Macaca mulatta Hippocalcin-like protein 1 (HPCAL1) [F6ZAW8]

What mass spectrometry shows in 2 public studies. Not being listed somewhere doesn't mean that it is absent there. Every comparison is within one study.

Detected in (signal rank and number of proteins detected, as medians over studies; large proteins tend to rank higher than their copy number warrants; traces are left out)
entorhinal cortex; rank 320 of 1300 (1 study)
primary visual cortex; rank 340 of 1200 (1 study)
supramarginal gyrus; rank 780 of 6200 (1 study)
hypothalamus; rank 790 of 6100 (1 study)
superior temporal gyrus; rank 790 of 6000 (1 study)
lung; rank 920 of 6200 (1 study)
dorsolateral prefrontal cortex; rank 440 of 1100 (1 study)
hippocampus; rank 1100 of 5800 (1 study)
frontal pole; rank 1200 of 6000 (1 study)
stomach; rank 1600 of 6600 (1 study)
adrenal gland; rank 1700 of 7100 (1 study)
fallopian tube; rank 1600 of 6400 (1 study)
cecum; rank 2000 of 6500 (1 study)
thymus; rank 2100 of 6800 (1 study)
spleen; rank 2100 of 6400 (1 study)
ileocecum; rank 2000 of 5300 (1 study)
pancreas; rank 2100 of 5300 (1 study)
pituitary gland; rank 2700 of 7200 (1 study)
thyroid gland; rank 2200 of 5000 (1 study)
ovary; rank 2200 of 4400 (1 study)
femoral artery; rank 1900 of 3500 (1 study)
skin of back; rank 2400 of 5300 (1 study)
aortic arch; rank 2400 of 4800 (1 study)
femoral vein; rank 2100 of 3300 (1 study)
kidney; rank 2800 of 5900 (1 study)
carotid artery; rank 3000 of 4500 (1 study)
duodenum; rank 3500 of 5900 (1 study)
uterus; rank 3200 of 4800 (1 study)